## Enterococcus faecalis thyA – Thymidylate synthase

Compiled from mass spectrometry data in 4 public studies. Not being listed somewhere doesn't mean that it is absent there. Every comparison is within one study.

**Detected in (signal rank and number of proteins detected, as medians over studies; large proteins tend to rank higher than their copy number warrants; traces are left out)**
cultured cells	#540 of 1700 (2 studies, 380 to 690)
biofilm (Proteus mirabilis with Enterococcus faecalis)	#990 of 5000 (1 study)

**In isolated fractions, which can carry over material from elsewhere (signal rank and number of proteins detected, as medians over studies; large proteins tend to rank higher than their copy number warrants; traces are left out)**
cultured cells, soluble fraction	#340 of 1500 (1 study)